Histone-lysine N-methyltransferase SETDB2 (Setdb2), Mus musculus

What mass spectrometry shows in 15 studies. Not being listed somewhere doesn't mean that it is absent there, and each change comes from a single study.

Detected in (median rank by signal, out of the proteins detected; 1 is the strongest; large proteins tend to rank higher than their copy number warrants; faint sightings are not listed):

  MH22a cells [#3200 of 6300 (1 study)]
  spermatocytes [#4000 of 7000 (1 study)]
  B cells [#3800 of 6000 (1 study)]
  ML-1 cells [#4600 of 7100 (1 study)]
  CD4+ T cells [#4700 of 7100 (3 studies, 3900 to 5000)]
  CD8+ T cells [#5200 of 7700 (1 study)]
  microglia [#5100 of 7400 (1 study)]
  spinal cord macrophages [#5800 of 8400 (1 study)]

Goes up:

  MYCi361 vs untreated, both activated — primary B cells from mouse lymph nodes — 1.7-fold (n=3)
  LPS (100 ng/ml, 24 h) vs untrained — macrophages differentiated in culture from mouse Hoxb8 progenitors with M-CSF — 2.2-fold (n=4)
  poly(I:C) (10 µg/ml, 24 h) vs untrained — macrophages differentiated in culture from mouse Hoxb8 progenitors with M-CSF — 2.3-fold (n=4)

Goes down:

  LPS + IL-4 stimulation vs naive — primary B cells from mouse lymph nodes, activated in culture — 3.9-fold (n=3)
  activated vs naive — primary B cells from mouse lymph nodes — 4.4-fold (n=3)
  LPS and IL-4 (24 h) vs naive — CD19+ B cells sorted from lymph nodes of adult C57BL/6 mice — 2.3-fold (n=3)
  anti-CD40 (40 h) vs naive — B cells purified from lymph nodes of adult C57BL/6 mice — 1.5-fold (n=3)
  anti-CD40 + IL-4 (40 h) vs naive — B cells purified from lymph nodes of adult C57BL/6 mice — 5.8-fold (n=3)
  anti-IgM (40 h) vs naive — B cells purified from lymph nodes of adult C57BL/6 mice — 4.1-fold (n=3)
  anti-IgM + anti-CD40 (40 h) vs naive — B cells purified from lymph nodes of adult C57BL/6 mice — 4.1-fold (n=3); this study has 2 more such comparisons
  CD3/CD28 stimulation for 48 h vs not stimulated, Foxk1 knockout — CD8+ T cells from wild-type mice — 2.1-fold (n=4)
  wild-type LSD1 rescue vs Lsd1 knockout — mouse CCE embryonic stem cells — 1.6-fold (n=4)
  zygotene vs leptotene spermatocytes — sorted male germ cells from mouse testis — 2.1-fold (n=3)
  early pachytene vs zygotene spermatocytes — sorted male germ cells from mouse testis — 1.7-fold (n=3)
  cold (5 °C) vs thermoneutral (30 °C), 3 weeks — subcutaneous white adipose tissue of male C57BL/6J mice — quantified only in sWAT thermoneutral (n=5)

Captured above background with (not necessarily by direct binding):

  HA-IKZF1 wild-type pull-down vs control cells pull-down — anti-HA pull-downs from mouse B3 pre-B cells — quantified only in IKZF1 wild type (n=3)

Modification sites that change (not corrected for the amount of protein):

  S119 phosphorylation (Q8C267): EPO vs untreated, wild-type JAK2 — mouse Ba/F3 pro-B cells expressing JAK2 — 1.5-fold higher (n=4)